# Arabidopsis thaliana GAT1 (Thioredoxin M3, chloroplastic)

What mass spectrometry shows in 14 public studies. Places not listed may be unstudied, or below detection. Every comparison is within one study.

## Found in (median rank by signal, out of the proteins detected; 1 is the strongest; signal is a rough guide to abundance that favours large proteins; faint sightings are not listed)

* cell suspension culture — rank 1700 of 4800 (1 study)
* cultured cells — rank 1700 of 5100 (2 studies, 750 to 2700)
* root — rank 2300 of 6200 (2 studies, 1500 to 3000)
* leaf — rank 1900 of 3100 (2 studies, 1700 to 2200)
* seedling — rank 3100 of 5700 (6 studies, 2400 to 4500)

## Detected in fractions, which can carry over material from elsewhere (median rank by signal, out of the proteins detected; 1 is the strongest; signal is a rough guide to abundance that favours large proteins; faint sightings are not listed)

* cell suspension culture, soluble fraction — rank 1400 of 6000 (1 study)

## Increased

* nitrogen starvation vs control with nitrogen, in Arabidopsis thaliana Col-0 plants: 1.9x (n=4)
* nitrogen starvation vs control with nitrogen, in atg5 knockout, in Arabidopsis thaliana plants: 2.1x (n=4)
* nitrogen starvation vs control with nitrogen, in atg7 knockout, in Arabidopsis thaliana plants: 2.6x (n=4)
* nitrogen starvation vs control with nitrogen, in atg8 nine-gene mutant, in Arabidopsis thaliana plants: 2.2x (n=4)

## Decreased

* 72 h white light vs 0 h (etiolated), in whole seedlings of Arabidopsis thaliana Col-0 grown 3 days in the dark: 1.9x (n=3)
* 96 h white light vs 0 h (etiolated), in whole seedlings of Arabidopsis thaliana Col-0 grown 3 days in the dark: 2.1x (n=3)